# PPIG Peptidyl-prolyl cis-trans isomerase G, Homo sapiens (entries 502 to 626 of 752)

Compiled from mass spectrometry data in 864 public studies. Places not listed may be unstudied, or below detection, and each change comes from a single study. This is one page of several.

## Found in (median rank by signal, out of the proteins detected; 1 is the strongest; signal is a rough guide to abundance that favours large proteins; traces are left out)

jejunal enterocytes	no. 4000 of 6200 (1 study)
patient-derived tumoroids	no. 4200 of 6600 (1 study)
brain	no. 4100 of 6300 (1 study)
myocardium	no. 4000 of 6000 (1 study)
colon goblet cells	no. 4300 of 6800 (1 study)
valve interstitial cells	no. 4600 of 7600 (1 study)
liver sinusoidal endothelial cells	no. 4400 of 6800 (1 study)
umbilical vein endothelial cells	no. 4100 of 5900 (3 studies, 3100 to 4600)
SK-MEL-2 cells	no. 4400 of 6600 (1 study)
K029A cells	no. 4400 of 6600 (1 study)
jejunal enteroids	no. 4600 of 6700 (1 study)
prefrontal cortex	no. 5400 of 8500 (1 study)

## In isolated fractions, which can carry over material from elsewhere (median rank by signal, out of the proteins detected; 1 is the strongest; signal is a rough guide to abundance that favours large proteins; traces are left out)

KU812 cells, RNA-binding proteome	no. 190 of 1400 (1 study)
HEK293F cells, nucleus	no. 440 of 5100 (1 study)
Huh7 cells, nucleus	no. 420 of 4200 (1 study)
Huh7 cells, polysomes (Homo sapiens with Dengue virus)	no. 200 of 880 (1 study)
HEK293 cells, nucleoplasm	no. 500 of 3400 (1 study)
naive pluripotent stem cells, chromatin	no. 650 of 5600 (1 study)
RPE1 cells, chromatin	no. 590 of 4600 (1 study)
MIA PaCa-2 cells, culture medium	no. 480 of 2500 (1 study)
HF-TERT fibroblasts, cell surface (Homo sapiens with human cytomegalovirus)	no. 400 of 1700 (1 study)
HEK293 cells, chromatin	no. 650 of 4500 (1 study)
HCT116 cells, nucleus	no. 500 of 2700 (1 study)
HAP1 cells, nucleus	no. 500 of 2400 (1 study)
MDA-MB-231 cells, nucleus	no. 720 of 4600 (1 study)
U2OS cells, chromatin	no. 660 of 3600 (2 studies, 600 to 710)
EBV B lymphoblastoid cells, cell surface	no. 590 of 2700 (1 study)
engineered vascular tissue, ECM-enriched extract (guanidine)	no. 1100 of 7800 (1 study)
SH-SY5Y cells, cell surface	no. 620 of 2300 (1 study)
HEK293T cells, microsomes	no. 1100 of 6400 (1 study)
HEK293 cells, Sarkosyl-soluble fraction	no. 850 of 3300 (1 study)
SU-DHL-5 cells, chromatin	no. 940 of 3400 (1 study)
KBM-7 cells, chromatin	no. 930 of 3200 (1 study)
IMR-90 cells, insoluble fraction	no. 1400 of 7300 (1 study)
fibroblasts, nucleus (Homo sapiens with Murine respirovirus)	no. 1500 of 6600 (1 study)
fibroblasts, nucleus	no. 1500 of 6600 (1 study)
MDA-MB-231 cells, membranes	no. 1300 of 4300 (1 study)

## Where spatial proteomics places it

nucleus	U2OS cells, NCI-H1975 cells, NCI-H2009 cells, NCI-H727 cells, Flp-In 293 cells, MRC-5 cells, fibroblasts, liver, HEK293 cells, SGBS preadipocytes, THP-1 cells

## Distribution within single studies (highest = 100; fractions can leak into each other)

embryoid bodies 100, induced pluripotent stem cells 79, foreskin fibroblasts 46
EBV B lymphoblastoid cells cell surface 100, SUP-B15 cells cell surface 57, RS4;11 cells cell surface 37, REH cells cell surface 25, down to SEM cells cell surface 7
U-937 cells 100, ME-1 cells 96, THP-1 cells 94, NB4 cells 83, down to OCI-AML2 cells 46
RPMI-7951 cells 100, G-361 cells 88, SH-4 cells 75, SK-MEL-1 cells 66, down to A375 cells 42
SU.86.86 cells 100, KYSE-270 cells 70, TT cells 45, COR-L24 cells 43
embryonic stem cells 100, 2102Ep cells 81
induced pluripotent stem cells 100, iPSC-derived endothelial cells 29, HUVEC 23
HepG2 cells 100, HuH-6 cells 97, HuH-1 cells 96, Huh7 cells 73, down to HLF cells 35
K562 cells 100, Jurkat cells 66, A431 cells 60, SK-MEL-147 cells 57, down to BLM cells 29
HepG2 cells 100, Huh-6 cells 97, HuH-1 cells 96, Huh7 cells 73, down to HLF cells 34
fractions of neural stem cells: nucleus 100, whole 27, cytosol 18

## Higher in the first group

PRDX6 knockdown vs control siRNA [human A549 lung carcinoma cells]: 1.8× (n=3)
HIV-1 and SARS-CoV-2 co-infection vs mock [primary human brain astrocytes cultured from healthy cortical tissue]: 1.4× (n=3)
BT-549 triple-negative breast cancer cells vs non-tumorigenic MCF-10A cells [human BT-549 breast cancer cells vs human MCF-10A breast epithelial cells]: 1.7× (n=9)
colorectal cancer tumor vs adjacent normal tissue [colon tissue from colorectal cancer patients]: 2× (n=45)
interferon gamma (600 ng/ml, 48 h) vs DMSO vehicle control [colorectal cancer patient-derived organoid cells expanded in culture]: 1.4× (n=3)
cysteine vs untreated [human cultured cells]: 1.6× (n=3)
120 days of differentiation vs undifferentiated stem cells [human neocortex-derived neuroepithelial stem cell cultures]: 1.6× (n=2)
neoplastic parenchyma vs histologically healthy acinar parenchyma [microdissected parenchymal regions of pancreas from pancreatic ductal adenocarcinoma patients]: 2.1× (n=9)
invasive carcinoma vs FOXJ1-negative epithelium [laser-microdissected epithelial cells from human fallopian tube lesions and high-grade serous carcinoma]: 1.7× (n=6)
doxycycline-induced SPG7 E409Q vs uninduced (DMSO) [human HEK cells with inducible His-tagged SPG7]: 1.6× (n=5)
MLN4924 vs DMSO in complete medium [human HEK293T cells]: 2× (n=4)
MG132 vs DMSO in cysteine-free medium [human HEK293T cells]: 1.5× (n=4)
MLN4924 vs DMSO in cysteine-free medium [human HEK293T cells]: 2.5× (n=4)
day 11 vs day 7 of culture [human hematopoietic stem cells cultured ex vivo]: 3.9× (n=4)
25 µM mitragynine (24 h) vs DMSO vehicle [human HT-29 colorectal adenocarcinoma cells]: 1.7× (n=5)
50 µM mitragynine (24 h) vs DMSO vehicle [human HT-29 colorectal adenocarcinoma cells]: 2.5× (n=5)
poliovirus (4 h) vs mock [polysomes isolated from human Huh7 cells]: 4.1× (n=3)
induced hepatocytes vs iPSCs, both control [induced hepatocytes differentiated from human iPSCs in culture vs human induced pluripotent stem cells]: 1.6× (n=5)
Ngn2-induced neurons (18 days) vs hiPSCs [human hiPSC-derived Ngn2-induced neurons vs human hiPSCs]: 2.5× (n=2)
iPSC 201B7 vs parental dermal fibroblasts [human induced pluripotent stem cells 201B7 vs human dermal fibroblasts HDF1388 in culture]: 3× (n=3)
HSV-1 (MOI 1, 5 days) vs mock infection [human iPSC-derived (KOLF2.1J) neurons differentiated for 21 days]: 1.5× (n=3)
day 7 of differentiation vs day 0 iPSCs [human Ff-I01 iPSCs differentiated into hepatocyte-like cells in 2D culture]: 1.5× (n=3)
day 9 of differentiation vs day 0 iPSCs [human Ff-I01 iPSCs differentiated into hepatocyte-like cells in 2D culture]: 1.3× (n=3)
day 13 of differentiation vs day 0 iPSCs [human Ff-I01 iPSCs differentiated into hepatocyte-like cells in 2D culture]: 1.4× (n=3)
day 17 of differentiation vs day 0 iPSCs [human Ff-I01 iPSCs differentiated into hepatocyte-like cells in 2D culture]: 1.8× (n=2)
hepatocellular carcinoma tumor vs adjacent non-tumor tissue [liver tissue from patients with hepatocellular carcinoma]: 2× (n=124)
lymphocyte-rich hepatocellular carcinoma vs adjacent normal tissue [formalin-fixed paraffin-embedded liver tissue from patients with hepatocellular carcinoma]: 1.6× (n=13)
large cell neuroendocrine carcinoma vs adenocarcinoma [early-stage non-small cell lung cancer tumours]: 1.6× (n=10)
co-culture with neural progenitor cells vs spheroids alone [human MCF-7 breast cancer cells FACS-sorted from 3D spheroids]: 1.3× (n=4)
TA shRNA knockdown vs wild type (10 days) [human MKL-1 Merkel cell carcinoma cells]: 1.5× (n=3)
5 uM brequinar (7 days) vs DMSO [human PaTu-8902 pancreatic cancer cells]: 1.3× (n=3)
CDS2 knockout vs control sgRNA [human SK-MEL-2 melanoma cells]: 1.7× (n=4)
synovial sarcoma vs undifferentiated pleomorphic sarcoma [formalin-fixed paraffin-embedded soft tissue sarcoma tumours from patients]: 1.7× (n=8)

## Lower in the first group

22Rv1 prostate cancer cells vs benign RWPE-1 cells, both in MEM [human 22Rv1 prostate cancer cells vs human RWPE-1 benign prostate epithelial cells]: 2.4× (n=3)
osteogenic induction for 14 days vs growth medium (day 0), mock control cells [human ASC/TERT1 adipose-derived mesenchymal stem cells carrying an empty vector]: 1.6× (n=3)
EBV infection (2 days) vs uninfected [primary B cells isolated from human peripheral blood and cultured]: 1.3× (n=3)
EBV infection (4 days) vs uninfected [primary B cells isolated from human peripheral blood and cultured]: 1.6× (n=3)
EBV infection (7 days) vs uninfected [primary B cells isolated from human peripheral blood and cultured]: 1.5× (n=3)
EBV infection (14 days) vs uninfected [primary B cells isolated from human peripheral blood and cultured]: 1.6× (n=3)
EBV infection (28 days) vs uninfected [primary B cells isolated from human peripheral blood and cultured]: 1.7× (n=3)
hESC-macrophage engraftment vs no macrophages, day 14 [engineered cardiac microtissues from human embryonic stem cell-derived cardiomyocytes and fibroblasts]: 1.6× (n=9)
14 days of differentiation (PBS) vs undifferentiated [human neural stem cells differentiated in culture for 14 days vs human neural stem cells in culture]: 1.5× (n=3)
cysteine-free medium vs complete medium (24 h) [human HEK293T cells]: 1.8× (n=4)
CD44 siRNA knockdown vs control [human Hs578T breast cancer cells]: 1.5× (n=3)
PSTK knockout vs wild type, both treated with BSO [human HT-1080 cells]: 1.8× (n=5)
ionizing radiation-induced senescence vs proliferating cells [human hTERT RPE-1 retinal pigment epithelial cells]: 1.7× (n=4)
MERS-CoV infection (24 h) vs mock [human Huh7 hepatoma cells]: 1.4× (n=3)
SARS-CoV infection (24 h) vs mock [human Huh7 hepatoma cells]: 1.8× (n=3)
day 1 vs day 0 of neuronal differentiation [H9 human embryonic stem cells differentiating into induced neurons by NGN2 induction]: 1.8× (n=2)
day 2 vs day 0 of neuronal differentiation [H9 human embryonic stem cells differentiating into induced neurons by NGN2 induction]: 2× (n=2)
day 4 vs day 0 of neuronal differentiation [H9 human embryonic stem cells differentiating into induced neurons by NGN2 induction]: 1.7× (n=2)
day 6 vs day 0 of neuronal differentiation [H9 human embryonic stem cells differentiating into induced neurons by NGN2 induction]: 1.6× (n=2); this study has 3 more such comparisons
9 days of differentiation vs undifferentiated iPSCs [human iPSC-derived NGN2-induced glial-free excitatory neurons (igNeurons) differentiated from iPSCs]: 2.8× (n=3)
day 40 neurons vs undifferentiated iPSCs [human iPSC-derived NGN2-induced glial-free excitatory neurons (igNeurons) differentiated from iPSCs]: quantified only in iPSC day 0 (n=3)
iPSC-derived endothelial cells (day 21) vs undifferentiated iPSCs [human iPSC-derived endothelial cells vs human induced pluripotent stem cells]: 3.1× (n=3)
day 7 of neuronal differentiation vs undifferentiated iPSCs [human KOLF2.1J iPSCs differentiated into neurons in culture]: 1.7× (n=5)
day 10 of neuronal differentiation vs undifferentiated iPSCs [human KOLF2.1J iPSCs differentiated into neurons in culture]: 2× (n=5)
day 14 of neuronal differentiation vs undifferentiated iPSCs [human KOLF2.1J iPSCs differentiated into neurons in culture]: 2× (n=5)
day 21 of neuronal differentiation vs undifferentiated iPSCs [human KOLF2.1J iPSCs differentiated into neurons in culture]: 1.6× (n=5)
day 28 of neuronal differentiation vs undifferentiated iPSCs [human KOLF2.1J iPSCs differentiated into neurons in culture]: 2.2× (n=5)
chronic BRAF-inhibitor resistant vs parental, both DMSO-treated [human K029A melanoma cells]: 2.6× (n=3)
heat shock (0 h recovery) vs mock shock [NP-40-soluble proteins of human K562 cells]: 1.7× (n=3)
heat shock (1 h recovery) vs mock shock [NP-40-soluble proteins of human K562 cells]: 1.7× (n=3)
heat shock (2 h recovery) vs mock shock [NP-40-soluble proteins of human K562 cells]: 1.7× (n=3)
heat shock (3 h recovery) vs mock shock [NP-40-soluble proteins of human K562 cells]: 1.5× (n=3)
MYLIP knockdown vs non-targeting control [lysosomes isolated by Lyso-IP from human K562 CRISPRi cells (total lysosomal extract)]: 1.5× (n=3)
ATP6V1E1 knockdown vs non-targeting control [lysosomes isolated by Lyso-IP from human K562 CRISPRi cells (total lysosomal extract)]: 2.5× (n=3)
imatinib-resistant ImR vs parental K562, both drug-free [human K562 chronic myeloid leukemia cells and their imatinib-resistant derivative ImR]: 1.4× (n=4)
day 34 vs day 22 of differentiation [kidney organoids differentiated from human induced pluripotent stem cells]: 1.8× (n=3)
palbociclib (7 days) vs DMSO, in serum-containing medium [human MDA-MB-231 breast cancer cells]: 1.6× (n=2)
palbociclib (7 days) vs DMSO, serum-free medium for the last 24 h [human MDA-MB-231 breast cancer cells]: 1.4× (n=3)
CD44 siRNA knockdown vs control [human MDA-MB-468 breast cancer cells]: 1.3× (n=3)
day 10 vs day 1 of differentiation, with IGF1 [primary human myotubes differentiated in culture from skeletal muscle myoblasts in serum-free medium]: 1.7× (n=4)
EZH2 inhibitor vs DMSO [human OCI-Ly8 diffuse large B cell lymphoma cells]: 1.7× (n=4)
DOT1L inhibitor plus EZH2 inhibitor vs DMSO [human OCI-Ly8 diffuse large B cell lymphoma cells]: 1.6× (n=4)
day 18 vs day 0 of neuronal induction, 2D culture [human ReNcell neural stem cells differentiated into neurons]: 1.4× (n=2)